Title: Transcription termination factor 3, mitochondrial (Mterf3) in Rattus norvegicus

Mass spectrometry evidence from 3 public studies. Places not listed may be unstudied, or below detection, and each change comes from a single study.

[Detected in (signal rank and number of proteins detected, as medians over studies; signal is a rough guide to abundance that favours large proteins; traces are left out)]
INS-1E cells  no. 1300 of 10000 (1 study)
heart  no. 4400 of 6700 (1 study)

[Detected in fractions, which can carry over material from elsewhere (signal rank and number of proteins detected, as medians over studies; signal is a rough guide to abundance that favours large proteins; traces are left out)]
INS-1E cells, membranes  no. 590 of 9300 (1 study)
INS-1E cells, nucleus  no. 1800 of 9300 (1 study)

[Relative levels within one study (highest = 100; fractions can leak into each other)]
fractions of INS-1E cells: membranes 100, whole 37, nucleus 25

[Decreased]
rat INS-1E insulinoma cells; thapsigargin 200 nM (16 h) vs untreated: 1.5x (n=2)
rat INS-1E insulinoma cells; thapsigargin 200 nM (24 h) vs untreated: 1.5x (n=2)

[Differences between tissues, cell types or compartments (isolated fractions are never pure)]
Rattus norvegicus INS-1E cells; membrane fraction vs total lysate: 2.1x higher (n=3)